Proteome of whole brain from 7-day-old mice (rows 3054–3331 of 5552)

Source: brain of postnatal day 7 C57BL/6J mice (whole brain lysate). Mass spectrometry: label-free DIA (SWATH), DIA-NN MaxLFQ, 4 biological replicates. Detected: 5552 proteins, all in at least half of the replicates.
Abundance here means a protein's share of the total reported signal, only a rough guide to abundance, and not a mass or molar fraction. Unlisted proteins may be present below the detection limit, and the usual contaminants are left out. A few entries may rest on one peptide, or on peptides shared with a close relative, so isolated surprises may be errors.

CCA tRNA nucleotidyltransferase 1, mitochondrial (Trnt1)  32 ppm
Sarcolemmal membrane-associated protein (Slmap)  32 ppm
Small ribosomal subunit protein uS15m (Mrps15)  32 ppm
WW domain-binding protein 11 (Wbp11)  32 ppm
H(+)/Cl(-) exchange transporter 4 (Clcn4)  32 ppm
von Willebrand factor A domain-containing protein 5A (Vwa5a)  32 ppm
MICOS complex subunit Mic10 (Micos10)  32 ppm
3-hydroxyisobutyryl-CoA hydrolase, mitochondrial (Hibch)  32 ppm
Tubulin--tyrosine ligase (Ttl)  32 ppm
Ras-related protein Rab-17 (Rab17)  32 ppm
Aldo-keto reductase family 1, member B10 (aldose reductase) (Akr1b10)  32 ppm
Protein farnesyltransferase subunit beta (Fntb)  32 ppm
Cation-independent mannose-6-phosphate receptor (Igf2r)  31 ppm
GDP-fucose protein O-fucosyltransferase 2 (Pofut2)  31 ppm
Capping protein-inhibiting regulator of actin dynamics (Cracd)  31 ppm
Ubiquitin domain-containing protein UBFD1 (Ubfd1)  31 ppm
SWI/SNF-related matrix-associated actin-dependent regulator of chromatin subfamily E member 1 (Smarce1)  31 ppm
Inactive phospholipase C-like protein 2 (Plcl2)  31 ppm
ATP-binding cassette sub-family F member 3 (Abcf3)  31 ppm
U4/U6 small nuclear ribonucleoprotein Prp4 (Prpf4)  31 ppm
Integral membrane protein 2B (Itm2b)  31 ppm
Calponin-2 (Cnn2/Cnn3)  31 ppm
DNA-directed RNA polymerase II subunit RPB2 (Polr2b)  31 ppm
Biliverdin reductase A (Blvra)  31 ppm
Syndecan-3 (Sdc3)  31 ppm
Phosphofurin acidic cluster sorting protein 2 (Pacs2)  31 ppm
Protocadherin 7 (Pcdh7)  31 ppm
Target of Myb1 membrane trafficking protein (Tom1)  31 ppm
DnaJ homolog subfamily C member 10 (Dnajc10)  31 ppm
Phosphatidylinositol 4-kinase type 2-alpha (Pi4k2a)  31 ppm
Voltage-dependent R-type calcium channel subunit alpha-1E (Cacna1e)  31 ppm
Exportin-T (Xpot)  31 ppm
BMP/retinoic acid-inducible neural-specific protein 2 (Brinp2)  31 ppm
60S ribosome subunit biogenesis protein NIP7 homolog (Nip7)  31 ppm
tRNA N6-adenosine threonylcarbamoyltransferase (Osgep)  31 ppm
COMM domain-containing protein 2 (Commd2)  31 ppm
Ubiquitin conjugation factor E4 B (Ube4b)  31 ppm
Beta-centractin (Actr1b)  31 ppm
Serine/arginine repetitive matrix protein 2 (Srrm2)  31 ppm
Phosphatidylinositol 4-kinase alpha (Pi4ka)  31 ppm
Large ribosomal subunit protein mL50 (Mrpl50)  31 ppm
Proteasome assembly chaperone 2 (Psmg2)  31 ppm
Superkiller complex protein 8 (Skic8)  31 ppm
Transmembrane protein 178B (Tmem178b)  31 ppm
Synaptotagmin-13 (Syt13)  31 ppm
Eukaryotic translation initiation factor 2A (Eif2a)  31 ppm
Trinucleotide repeat-containing gene 6B protein (Tnrc6b)  31 ppm
Protein cereblon (Crbn)  31 ppm
Glutamate--cysteine ligase regulatory subunit (Gclm)  31 ppm
Spermatogenesis-defective protein 39 homolog (Vipas39)  31 ppm
Distal membrane-arm assembly complex protein 1 (Dmac1)  31 ppm
Synaptoporin (Synpr)  31 ppm
Cytohesin-2 (Cyth2)  31 ppm
Epimerase family protein SDR39U1 (Sdr39u1)  31 ppm
Serine/threonine-protein phosphatase 2A 55 kDa regulatory subunit B delta isoform (Ppp2r2d)  31 ppm
COMM domain-containing protein 3 (Commd3)  31 ppm
Phosphatidylinositol 3,4,5-trisphosphate 3-phosphatase and dual-specificity protein phosphatase PTEN (Pten)  31 ppm
Endoplasmic reticulum-Golgi intermediate compartment protein 3 (Ergic3)  31 ppm
Mitochondrial Rho GTPase 2 (Rhot2)  31 ppm
Regulating synaptic membrane exocytosis protein 3 (Rims3)  31 ppm
Translational activator of cytochrome c oxidase 1 (Taco1)  31 ppm
NAD kinase 2, mitochondrial (Nadk2)  31 ppm
Glutamate receptor-interacting protein 1 (Grip1)  31 ppm
Oxysterol-binding protein-related protein 11 (Osbpl11/Osbpl10)  31 ppm
TBC1 domain family member 13 (Tbc1d13)  31 ppm
Dynein light chain Tctex-type 1 (Dynlt1)  31 ppm
G-protein coupled receptor-associated protein LMBRD2 (Lmbrd2)  31 ppm
Inner nuclear membrane protein Man1 (Lemd3)  31 ppm
Alanine aminotransferase 2 (Gpt2)  31 ppm
Type 2 phosphatidylinositol 4,5-bisphosphate 4-phosphatase (Pip4p2)  31 ppm
Ras-related protein Rab-33A (Rab33a)  31 ppm
Disheveled-associated activator of morphogenesis 1 (Daam1)  31 ppm
Rap guanine nucleotide exchange factor 2 (Rapgef2)  31 ppm
Zinc transporter SLC39A7 (Slc39a7)  31 ppm
Acyl-CoA-binding domain-containing protein 5 (Acbd5)  30 ppm
NADH dehydrogenase [ubiquinone] 1 alpha subcomplex assembly factor 2 (Ndufaf2)  30 ppm
Ribosome-recycling factor, mitochondrial (Mrrf)  30 ppm
Axin interactor, dorsalization-associated protein (Aida)  30 ppm
Bone morphogenetic protein receptor type-2 (Bmpr2)  30 ppm
Phosducin-like protein 3 (Pdcl3)  30 ppm
Cell division cycle protein 23 homolog (Cdc23)  30 ppm
Protein SEC13 homolog (Sec13)  30 ppm
Nuclear respiratory factor 1 (Nrf1)  30 ppm
Peptidyl-prolyl cis-trans isomerase FKBP5 (Fkbp5)  30 ppm
La-related protein 6 (Larp6)  30 ppm
Cullin-9 (Cul9/Cul7)  30 ppm
Beta-2-microglobulin (B2m)  30 ppm
Argininosuccinate synthase (Ass1)  30 ppm
Dedicator of cytokinesis protein 9 (Dock9)  30 ppm
N-alpha-acetyltransferase 50 (Naa50)  30 ppm
Annexin A4 (Anxa4)  30 ppm
Nuclear pore glycoprotein p62 (Nup62)  30 ppm
Ras-related protein Rab-30 (Rab30)  30 ppm
Nitric oxide synthase 1 (Nos1)  30 ppm
Serine/threonine-protein phosphatase 6 regulatory subunit 1 (Ppp6r1)  30 ppm
Glycosaminoglycan xylosylkinase (Fam20b)  30 ppm
Phosphatidylinositol 3,4,5-trisphosphate-dependent Rac exchanger 1 protein (Prex1)  30 ppm
Seizure protein 6 (Sez6)  30 ppm
Basement membrane-specific heparan sulfate proteoglycan core protein (Hspg2)  30 ppm
NHS-like protein 2 (Nhsl2)  30 ppm
Histidine--tRNA ligase, mitochondrial (Hars2)  30 ppm
Membrane-associated phosphatidylinositol transfer protein 2 (Pitpnm2)  30 ppm
Small ribosomal subunit protein mS40 (Mrps18b)  30 ppm
Collagen alpha-1(V) chain (Col5a1)  30 ppm
NADH dehydrogenase [ubiquinone] 1 alpha subcomplex subunit 1 (Ndufa1)  30 ppm
Leucine-rich repeat-containing protein 40 (Lrrc40)  30 ppm
Guanylate cyclase (Gucy1a2)  30 ppm
Myotubularin-related protein 13 (Sbf2/Sbf1)  30 ppm
Secretory carrier-associated membrane protein 2 (Scamp2)  30 ppm
Kinesin-like protein KIF16B (Kif16b)  30 ppm
Endoglin (Eng)  30 ppm
Large ribosomal subunit protein mL43 (Mrpl43)  30 ppm
GDNF family receptor alpha-2 (Gfra2)  30 ppm
Serine hydrolase RBBP9 (Rbbp9)  30 ppm
Ubiquitin-protein ligase E3C (Ube3c)  30 ppm
Diacylglycerol kinase beta (Dgkb)  30 ppm
Membrane-associated guanylate kinase, WW and PDZ domain-containing protein 1 (Magi1)  30 ppm
Adenine nucleotide translocase lysine N-methyltransferase (Antkmt)  30 ppm
Type 1 phosphatidylinositol 4,5-bisphosphate 4-phosphatase (Pip4p1)  30 ppm
Malonate--CoA ligase ACSF3, mitochondrial (Acsf3)  30 ppm
Myeloid-associated differentiation marker (Myadm)  30 ppm
Phosphatidate cytidylyltransferase, mitochondrial (Tamm41)  30 ppm
Protein Dr1 (Dr1)  30 ppm
Protein-serine O-palmitoleoyltransferase porcupine (Porcn)  30 ppm
Transportin-3 (Tnpo3)  30 ppm
Platelet-derived growth factor receptor alpha (Pdgfra)  30 ppm
Protein C10 (Grcc10)  30 ppm
ADP-ribosylation factor-like protein 6 (Arl6)  29 ppm
Mitochondrial chaperone BCS1 (Bcs1l)  29 ppm
DGAT1/2-independent enzyme synthesizing storage lipids (Tmem68)  29 ppm
Torsin-1A-interacting protein 1 (Tor1aip1)  29 ppm
CAP-Gly domain-containing linker protein 3 (Clip3)  29 ppm
Neuropilin and tolloid-like protein 2 (Neto2)  29 ppm
Regulation of nuclear pre-mRNA domain-containing protein 1B (Rprd1b)  29 ppm
Huntingtin-interacting protein 1-related protein (Hip1r)  29 ppm
Anaphase-promoting complex subunit 4 (Anapc4)  29 ppm
Tyrosine--tRNA ligase, mitochondrial (Yars2)  29 ppm
Folate receptor alpha (Folr1)  29 ppm
3-beta-hydroxysteroid-Delta(8),Delta(7)-isomerase (Ebp)  29 ppm
Alpha-N-acetylgalactosaminidase (Naga)  29 ppm
N-acetylglucosamine-6-sulfatase (Gns)  29 ppm
Ras-related protein Rap-2c (Rap2c)  29 ppm
Glutamine--fructose-6-phosphate aminotransferase [isomerizing] 1 (Gfpt1)  29 ppm
Pentatricopeptide repeat-containing protein 1, mitochondrial (Ptcd1)  29 ppm
Serine/threonine-protein kinase 25 (Stk25)  29 ppm
Ribosomal protein S6 kinase alpha-5 (Rps6ka5)  29 ppm
StAR-related lipid transfer protein 7, mitochondrial (Stard7)  29 ppm
Neuronal vesicle trafficking-associated protein 2 (Nsg2)  29 ppm
Protein YIF1B (Yif1b)  29 ppm
Angiotensin-converting enzyme (Ace)  29 ppm
Cytoplasmic protein NCK2 (Nck2)  29 ppm
Lysosomal protective protein (Ctsa)  29 ppm
Cilia- and flagella-associated protein 20 (Cfap20)  29 ppm
Tetratricopeptide repeat protein 1 (Ttc1)  29 ppm
Tetratricopeptide repeat protein 19, mitochondrial (Ttc19)  29 ppm
Selenide, water dikinase 1 (Sephs1)  29 ppm
Double-stranded RNA-binding protein Staufen homolog 2 (Stau2)  29 ppm
DNA-directed RNA polymerases I, II, and III subunit RPABC1 (Polr2e)  29 ppm
Tudor and KH domain-containing protein (Tdrkh)  29 ppm
Proton-coupled zinc antiporter SLC30A1 (Slc30a1)  29 ppm
Developmentally-regulated GTP-binding protein 1 (Drg1)  29 ppm
COMM domain-containing protein 4 (Commd4)  29 ppm
DNA-directed RNA polymerase II subunit RPB9 (Polr2i)  29 ppm
Thymidylate kinase (Dtymk)  29 ppm
Ubiquitin-associated protein 2-like (Ubap2l)  29 ppm
C2 calcium-dependent domain-containing protein 4C (C2cd4c)  29 ppm
Testis-specific Y-encoded-like protein 4 (Tspyl4)  29 ppm
Protocadherin-19 (Pcdh19)  29 ppm
Ubiquitin-conjugating enzyme E2 B (Ube2b)  29 ppm
Lysosomal-trafficking regulator (Lyst)  29 ppm
Bcl-2-like protein 1 (Bcl2l1)  29 ppm
Xaa-Arg dipeptidase (Pm20d2)  29 ppm
UBX domain-containing protein 4 (Ubxn4)  29 ppm
Glypican-6 (Gpc6)  29 ppm
Protein argonaute-1 (Ago1)  29 ppm
Vasodilator-stimulated phosphoprotein (Vasp)  29 ppm
H/ACA ribonucleoprotein complex subunit DKC1 (Dkc1)  29 ppm
Sorting nexin-1 (Snx1)  29 ppm
Complement C1q tumor necrosis factor-related protein 4 (C1qtnf4)  29 ppm
Ribosome biogenesis regulatory protein homolog (Rrs1)  29 ppm
Integrin alpha-1 (Itga1)  29 ppm
Ribosomal biogenesis protein LAS1L (Las1l)  29 ppm
Ankyrin repeat and MYND domain-containing protein 2 (Ankmy2)  29 ppm
PAX3- and PAX7-binding protein 1 (Paxbp1)  29 ppm
Dual specificity calcium/calmodulin-dependent 3',5'-cyclic nucleotide phosphodiesterase 1A (Pde1a)  29 ppm
Solute carrier family 12 member 4 (Slc12a4)  29 ppm
Glucosamine-6-phosphate deaminase 1 (Gnpda1)  29 ppm
Cullin-4B (Cul4b/Cul4a)  29 ppm
2-hydroxyacyl-CoA lyase 2 (Ilvbl)  29 ppm
Myosin-7 (Myh7)  29 ppm
Deaminated glutathione amidase (Nit1)  29 ppm
Protein Red (Ik)  29 ppm
Mitochondrial import receptor subunit TOM40B (Tomm40l)  28 ppm
Epidermal growth factor receptor (Egfr)  28 ppm
BAG family molecular chaperone regulator 1 (Bag1)  28 ppm
Syntabulin (Sybu)  28 ppm
SHC-transforming protein 3 (Shc3)  28 ppm
Transcription elongation factor SPT4-A (Supt4h1a/Supt4h1b)  28 ppm
Calcium/calmodulin-dependent protein kinase type 1 (Camk1)  28 ppm
Leucine carboxyl methyltransferase 1 (Lcmt1)  28 ppm
Large ribosomal subunit protein bL21m (Mrpl21)  28 ppm
NADPH:adrenodoxin oxidoreductase, mitochondrial (Fdxr)  28 ppm
Syntaphilin (Snph/Sybu)  28 ppm
Proteasomal ubiquitin receptor ADRM1 (Adrm1)  28 ppm
Ribonuclease inhibitor (Rnh1)  28 ppm
PDZ domain-containing protein 8 (Pdzd8)  28 ppm
Small ribosomal subunit protein bS18m (Mrps18c)  28 ppm
NPC intracellular cholesterol transporter 1 (Npc1)  28 ppm
Legumain (Lgmn)  28 ppm
Arfaptin-2 (Arfip2)  28 ppm
Transmembrane emp24 domain-containing protein 2 (Tmed2)  28 ppm
Epsin-1 (Epn1)  28 ppm
Serine/threonine-protein kinase MARK2 (Mark2)  28 ppm
Hydroxyacylglutathione hydrolase, mitochondrial (Hagh)  28 ppm
Vacuolar protein-sorting-associated protein 36 (Vps36)  28 ppm
Retinaldehyde-binding protein 1 (Rlbp1)  28 ppm
Regulator of G-protein signaling 7-binding protein (Rgs7bp)  28 ppm
Large ribosomal subunit protein mL41 (Mrpl41)  28 ppm
Large ribosomal subunit protein uL3m (Mrpl3)  28 ppm
Rab-like protein 6 (Rabl6)  28 ppm
U8 snoRNA-decapping enzyme (Nudt16/Nudt16l1)  28 ppm
Tyrosine-protein kinase Yes (Yes1)  28 ppm
Laminin subunit alpha-5 (Lama5)  28 ppm
Chloride intracellular channel protein 4 (Clic4)  28 ppm
Protein sidekick-2 (Sdk2)  28 ppm
Sorting nexin-17 (Snx17)  28 ppm
EGF domain-specific O-linked N-acetylglucosamine transferase (Eogt)  28 ppm
Tuberin (Tsc2)  28 ppm
ATP-dependent clpX-like chaperone, mitochondrial (Clpx)  28 ppm
Small ribosomal subunit protein uS7m (Mrps7)  28 ppm
Tight junction protein 2 (Tjp2)  28 ppm
Ubiquitin carboxyl-terminal hydrolase 47 (Usp47)  28 ppm
Tetratricopeptide repeat protein 9A (Ttc9)  28 ppm
Dystrobrevin alpha (Dtna)  28 ppm
Rho-associated protein kinase 1 (Rock1/Rock2)  28 ppm
Sodium/calcium exchanger 3 (Slc8a3)  28 ppm
DnaJ homolog subfamily B member 6 (Dnajb6)  28 ppm
Protocadherin Fat 3 (Fat3)  28 ppm
SH2B adapter protein 1 (Sh2b1)  28 ppm
Neuronal vesicle trafficking-associated protein 1 (Nsg1)  28 ppm
Cellular retinoic acid-binding protein 1 (Crabp1)  28 ppm
DENN domain-containing protein 10 (Dennd10)  28 ppm
6-pyruvoyl tetrahydrobiopterin synthase (Pts)  28 ppm
Noelin-2 (Olfm2)  28 ppm
Clathrin interactor 1 (Clint1)  28 ppm
Protein MON2 homolog (Mon2)  28 ppm
Nurim (Nrm)  28 ppm
Ubiquinol-cytochrome c reductase complex assembly factor 1 (Uqcc1)  28 ppm
Prostaglandin F2 receptor negative regulator (Ptgfrn)  28 ppm
Synaptotagmin-3 (Syt3)  28 ppm
Glypican-4 (Gpc4)  28 ppm
Polyglutamine-binding protein 1 (Pqbp1)  27 ppm
Protein pelota homolog (Pelo)  27 ppm
C-Maf-inducing protein (Cmip)  27 ppm
Pyridoxine-5'-phosphate oxidase (Pnpo)  27 ppm
Argininosuccinate lyase (Asl)  27 ppm
Beta-1,3-glucosyltransferase (B3glct)  27 ppm
UDP-glucose 6-dehydrogenase (Ugdh)  27 ppm
MMS19 nucleotide excision repair protein homolog (Mms19)  27 ppm
Protocadherin gamma C3 (Pcdhgc3)  27 ppm
Intraflagellar transport protein 22 homolog (Ift22)  27 ppm
SR-related and CTD-associated factor 8 (Scaf8/Scaf4)  27 ppm
Replication protein A 70 kDa DNA-binding subunit (Rpa1)  27 ppm
Proteasome activator complex subunit 3 (Psme3)  27 ppm
Phosphoinositide 3-kinase regulatory subunit 4 (Pik3r4)  27 ppm
Sec1 family domain-containing protein 1 (Scfd1)  27 ppm
CDGSH iron-sulfur domain-containing protein 3, mitochondrial (Cisd3)  27 ppm
5'-AMP-activated protein kinase catalytic subunit alpha-1 (Prkaa1)  27 ppm
Tetratricopeptide repeat protein 5 (Ttc5)  27 ppm
Voltage-dependent P/Q-type calcium channel subunit alpha-1A (Cacna1a)  27 ppm
Amyloid beta precursor like protein 2 (Aplp2)  27 ppm
NACHT and WD repeat domain-containing protein 2 (Nwd2)  27 ppm
Ectonucleotide pyrophosphatase/phosphodiesterase family member 5 (Enpp5)  27 ppm
Collectin-12 (Colec12)  27 ppm
Sorbin and SH3 domain-containing protein 1 (Sorbs1)  27 ppm
Synaptotagmin-2 (Syt2)  27 ppm
Serine/threonine-protein kinase PRP4 homolog (Prp4k)  27 ppm
Protein-tyrosine kinase 2-beta (Ptk2b)  27 ppm